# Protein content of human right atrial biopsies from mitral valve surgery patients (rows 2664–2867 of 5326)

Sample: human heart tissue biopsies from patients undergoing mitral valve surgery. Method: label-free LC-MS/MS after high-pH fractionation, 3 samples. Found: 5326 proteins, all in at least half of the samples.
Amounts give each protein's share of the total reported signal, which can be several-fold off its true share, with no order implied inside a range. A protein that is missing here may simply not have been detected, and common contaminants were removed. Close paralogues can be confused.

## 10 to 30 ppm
gene	name
AASDHPPT	L-aminoadipate-semialdehyde dehydrogenase-phosphopantetheinyl transferase
ABCF3	ATP-binding cassette sub-family F member 3
ABHD16A	Phosphatidylserine lipase ABHD16A
ABLIM3	Actin-binding LIM protein 3
ABR	Active breakpoint cluster region-related protein
ACACB	Acetyl-CoA carboxylase 2
ACTL6A	Actin-like protein 6A
ADCY5	Adenylate cyclase type 5
ANKRD2	Ankyrin repeat domain-containing protein 2
AOX1	Aldehyde oxidase
API5	Apoptosis inhibitor 5
APOM	Apolipoprotein M
APP	Amyloid-beta precursor protein
ARFGAP2	ADP-ribosylation factor GTPase-activating protein 2
ARHGEF7	Rho guanine nucleotide exchange factor 7
ARVCF	Splicing regulator ARVCF
ASPN	Asporin
ATP2B1	Plasma membrane calcium-transporting ATPase 1
ATP6V0A1	V-type proton ATPase 116 kDa subunit a 1
ATP6V1C1	V-type proton ATPase subunit C 1
ATP6V1F	V-type proton ATPase subunit F
ATRN	Attractin
BBS2	BBSome complex member BBS2
BPNT2	Golgi-resident adenosine 3',5'-bisphosphate 3'-phosphatase
BST2	Bone marrow stromal antigen 2
C2	Complement C2
CA13	Carbonic anhydrase 13
CC2D1A	Coiled-coil and C2 domain-containing protein 1A
CDH5	Cadherin-5
CHTOP	Chromatin target of PRMT1 protein
CLCC1	Chloride channel CLIC-like protein 1
CNPY3	Protein canopy homolog 3
COA1	Cytochrome c oxidase assembly factor 1 homolog
COMMD3	COMM domain-containing protein 3
COMP	Cartilage oligomeric matrix protein
COPZ1	Coatomer subunit zeta-1
COX19	Cytochrome c oxidase assembly protein COX19
CPOX	coproporphyrinogen oxidase
CPT1A	Carnitine O-palmitoyltransferase 1, liver isoform
CTPS1	CTP synthase 1
CTPS2	CTP synthase 2
CYBB	NADPH oxidase 2
DDX60	Probable ATP-dependent RNA helicase DDX60
DGKZ	Diacylglycerol kinase zeta
DGUOK	Deoxyguanosine kinase, mitochondrial
DHRS7C	Dehydrogenase/reductase SDR family member 7C
DHX30	ATP-dependent RNA helicase DHX30
DLG1	Disks large homolog 1
DPP9	Dipeptidyl peptidase 9
DPY30	Protein dpy-30 homolog
DYNC1I1	Cytoplasmic dynein 1 intermediate chain 1
DYNLT3	Dynein light chain Tctex-type 3
ECE1	Endothelin-converting enzyme 1
EEF1E1	Eukaryotic translation elongation factor 1 epsilon-1
EMC7	Endoplasmic reticulum membrane protein complex subunit 7
EMC8	ER membrane protein complex subunit 8
EPDR1	Mammalian ependymin-related protein 1
EPN2	Epsin-2
ERGIC1	Endoplasmic reticulum-Golgi intermediate compartment protein 1
EXOC4	Exocyst complex component 4
FAF1	FAS-associated factor 1
FBL	rRNA 2'-O-methyltransferase fibrillarin
FKBP15	FK506-binding protein 15
FLAD1	FAD synthase
GALE	UDP-glucose 4-epimerase
GFPT1	Glutamine--fructose-6-phosphate aminotransferase [isomerizing] 1
GFUS	GDP-L-fucose synthase
GOLPH3	Golgi phosphoprotein 3
HAAO	3-hydroxyanthranilate 3,4-dioxygenase
HDGFL3	Hepatoma-derived growth factor-related protein 3
HPCAL1	Hippocalcin-like protein 1
HSPBP1	Hsp70-binding protein 1
HTATSF1	17S U2 SnRNP complex component HTATSF1
IGFBP5	Insulin-like growth factor-binding protein 5
IGSF8	Immunoglobulin superfamily member 8
INF2	Inverted formin-2
IQGAP2	Ras GTPase-activating-like protein IQGAP2
ITGB2	Integrin beta-2
ITGB4	Integrin beta-4
ITPR1	inositol 1,4,5-trisphosphate receptor, type 1
JCHAIN	Immunoglobulin J chain
KANK3	KN motif and ankyrin repeat domain-containing protein 3
KIF21A	Kinesin-like protein KIF21A
KLC4	Kinesin light chain 4
KPNA6	Importin subunit alpha-7
KRT18	Keratin, type I cytoskeletal 18
LIMA1	LIM domain and actin-binding protein 1
LRRC40	Leucine-rich repeat-containing protein 40
LRSAM1	E3 ubiquitin-protein ligase LRSAM1
LSM4	U6 snRNA-associated Sm-like protein LSm4
LSM6	U6 snRNA-associated Sm-like protein LSm6
LSM7	U6 snRNA-associated Sm-like protein LSm7
MAGED2	Melanoma-associated antigen D2
MAGI1	Membrane-associated guanylate kinase, WW and PDZ domain-containing protein 1
MAP1LC3A	Microtubule-associated protein 1 light chain 3 alpha
MCC	Colorectal mutant cancer protein
MPO	Myeloperoxidase
MRPL14	Large ribosomal subunit protein uL14m
MRPL18	Large ribosomal subunit protein uL18m
MRPL23	Large ribosomal subunit protein uL23m
MRPL40	Large ribosomal subunit protein mL40
MRPS12	Small ribosomal subunit protein uS12m
MRPS18C	Small ribosomal subunit protein bS18m
MRPS21	Small ribosomal subunit protein bS21m
MRPS24	Small ribosomal subunit protein uS3m
MYCBP	c-Myc-binding protein
NCKAP1	Nck-associated protein 1
NDRG3	Protein NDRG3
NTM	Neurotrimin
NTN1	Netrin-1
NUDT5	ADP-sugar pyrophosphatase
NUP214	Nuclear pore complex protein Nup214
NUP93	Nuclear pore complex protein Nup93
OGA	Protein O-GlcNAcase
OSTF1	Osteoclast-stimulating factor 1
OXA1L	Mitochondrial inner membrane protein OXA1L
PARS2	Probable proline--tRNA ligase, mitochondrial
PATL1	Protein PAT1 homolog 1
PCNP	PEST proteolytic signal-containing nuclear protein
PFDN4	Prefoldin subunit 4
PHYH	Phytanoyl-CoA dioxygenase, peroxisomal
PI16	Peptidase inhibitor 16
PI4KA	Phosphatidylinositol 4-kinase alpha
PIK3CB	Phosphatidylinositol 4,5-bisphosphate 3-kinase catalytic subunit beta isoform
PIK3R1	Phosphatidylinositol 3-kinase regulatory subunit alpha
PLEKHO2	Pleckstrin homology domain-containing family O member 2
PMM2	Phosphomannomutase 2
POLG2	DNA polymerase subunit gamma-2
POLR2B	DNA-directed RNA polymerase II subunit RPB2
PPM1B	Protein phosphatase 1B
PPM1K	Protein phosphatase Mn(2+)-dependent 1K
PPOX	Protoporphyrinogen oxidase
PPP1CA	Serine/threonine-protein phosphatase PP1-alpha catalytic subunit
PPP6R3	Serine/threonine-protein phosphatase 6 regulatory subunit 3
PRCP	Lysosomal Pro-X carboxypeptidase
PRKN	E3 ubiquitin-protein ligase parkin
PROB1	Proline-rich basic protein 1
PSIP1	PC4 and SFRS1-interacting protein
PSMB8	Proteasome subunit beta type-8
PTGES3L-AARSD1	PTGES3L-AARSD1 readthrough
PTK2	Focal adhesion kinase 1
PTPRM	Receptor-type tyrosine-protein phosphatase mu
PXDN	Peroxidasin homolog
PYCARD	Apoptosis-associated speck-like protein containing a CARD
RAB35	Ras-related protein Rab-35
RAB4A	Ras-related protein Rab-4A
RABEP2	Rab GTPase-binding effector protein 2
RAE1	mRNA export factor RAE1
RARRES2	Retinoic acid receptor responder protein 2
RCN3	Reticulocalbin-3
RETN	Resistin
RGS6	Regulator of G-protein signaling 6
RHEB	GTP-binding protein Rheb
RNF103-CHMP3	RNF103-CHMP3 readthrough
SAFB	Scaffold attachment factor B1
SCOC	short coiled-coil protein
SCRIB	Protein scribble homolog
SDHAF2	Succinate dehydrogenase assembly factor 2, mitochondrial
SEL1L	Protein sel-1 homolog 1
SERPINA5	Plasma serine protease inhibitor
SETD3	Actin-histidine N-methyltransferase
SLC16A7	Monocarboxylate transporter 2
SLC20A2	Sodium-dependent phosphate transporter 2
SMAD5	Mothers against decapentaplegic homolog 5
SMAP	Small acidic protein
SMC3	Structural maintenance of chromosomes protein 3
SMCHD1	Structural maintenance of chromosomes flexible hinge domain-containing protein 1
SMIM20	Small integral membrane protein 20
SMU1	WD40 repeat-containing protein SMU1
SNU13	NHP2-like protein 1
SNX27	Sorting nexin-27
SPART	Spartin
SQSTM1	Sequestosome-1
SRP68	Signal recognition particle subunit SRP68
STAT6	Signal transducer and activator of transcription 6
SUSD2	Sushi domain-containing protein 2
SYAP1	Synapse-associated protein 1
SYN2	Synapsin-2
TCEAL3/TCEAL5/TCEAL6	Transcription elongation factor A protein-like 3
TEX2	Testis-expressed protein 2
TH	Tyrosine 3-monooxygenase
THBS4	Thrombospondin-4
THSD4	Thrombospondin type-1 domain-containing protein 4
TIGAR	Fructose-2,6-bisphosphatase TIGAR
TIMP3	Metalloproteinase inhibitor 3
TMEM120A	Transmembrane protein 120A
TMEM205	Transmembrane protein 205
TMEM245	Transmembrane protein 245
TMTC3	Protein O-mannosyl-transferase TMTC3
TOP2B	DNA topoisomerase 2-beta
TRNT1	CCA tRNA nucleotidyltransferase 1, mitochondrial
TSC22D1	TSC22 domain family protein 1
TTLL12	Tubulin--tyrosine ligase-like protein 12
TUBB2A	Tubulin beta-2A chain
TUBG1/TUBG2	Tubulin gamma-1 chain
UBE2K	Ubiquitin-conjugating enzyme E2 K
UBL5	Ubiquitin-like protein 5
UQCC6	Ubiquinol-cytochrome c reductase complex assembly factor 6
VPS37A	Vacuolar protein sorting-associated protein 37A
WASF2	Actin-binding protein WASF2
WDR48	WD repeat-containing protein 48
WDR82	WD repeat-containing protein 82
ZMPSTE24	CAAX prenyl protease 1 homolog
ZNF512	Zinc finger protein 512